# Caenorhabditis elegans Ras-related protein Rab-10 (rab-10) [Q94148]

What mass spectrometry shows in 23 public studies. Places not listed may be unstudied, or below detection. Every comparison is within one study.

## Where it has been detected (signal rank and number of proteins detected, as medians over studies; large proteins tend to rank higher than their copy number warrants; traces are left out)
- gravid adult | no. 870 of 3400 (1 study)
- young adult | no. 1200 of 5200 (2 studies, 1000 to 1300)
- intestine | no. 800 of 2100 (1 study)
- whole animal | no. 1200 of 5000 (3 studies, 670 to 2400)
- L4 larva | no. 1600 of 6000 (1 study)
- whole organism | no. 1500 of 4100 (6 studies, 410 to 3300)
- adult worm | no. 1200 of 2100 (1 study)
- whole body | no. 2100 of 5200 (6 studies, 210 to 4000)
- larva | no. 1800 of 3300 (1 study)
- gonad | no. 1700 of 2700 (1 study)

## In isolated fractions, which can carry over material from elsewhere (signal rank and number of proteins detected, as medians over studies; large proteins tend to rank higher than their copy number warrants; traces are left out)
- L4 larva, mitochondria | no. 890 of 5900 (1 study)

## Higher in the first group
- adult day 10 vs adult day 1, in single whole adult Caenorhabditis elegans worms: 1.7-fold (n=10)
- L3 larvae (exiting dauer) vs dauer larvae, in whole daf-2(e1370) mutant Caenorhabditis elegans larvae: 7-fold (n=3)
- day 6 vs day 0, wild type, in insoluble protein aggregates from Caenorhabditis elegans: 1.8-fold (n=3)
- added Sip1 vs no added chaperone, in insoluble fraction of lysate from non-synchronized hsp-17 deletion Caenorhabditis elegans heated at 37 °C: 1.5-fold (n=4)

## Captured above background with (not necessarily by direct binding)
- Sip1 pull-down vs pre-immune serum control, at 37 °C, in antiserum co-immunoprecipitations from lysate of mixed-stage Caenorhabditis elegans worms: quantified only in Sip1 37 °C (n=3)

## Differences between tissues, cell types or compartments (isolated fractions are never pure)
- gonad vs intestine, single-worm tissue, in Caenorhabditis elegans: 9.8-fold lower (n=6)
- gonad vs intestine, tissue pooled from five worms, in Caenorhabditis elegans: 5.7-fold lower (n=4)
- gonad vs intestine, in Caenorhabditis elegans: 8-fold lower (n=3)